Title: CELE_M04C9.3, Pyroglutamyl-peptidase 1 in Caenorhabditis elegans

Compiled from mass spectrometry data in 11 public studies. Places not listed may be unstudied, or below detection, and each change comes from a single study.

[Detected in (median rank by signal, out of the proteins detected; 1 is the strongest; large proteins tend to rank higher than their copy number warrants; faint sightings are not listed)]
* whole organism	#2300 of 5100 (3 studies, 2100 to 2400)
* whole animal	#2700 of 5200 (2 studies, 2400 to 3000)
* larva	#2200 of 3300 (1 study)
* young adult	#2900 of 5400 (1 study)
* whole body	#3300 of 5100 (3 studies, 3200 to 3300)

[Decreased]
* UV-B (60 mJ/cm2, 6 h) vs mock treatment [whole L1 larvae of Caenorhabditis elegans lin-52(n771) mutants]: 1.7× (n=5)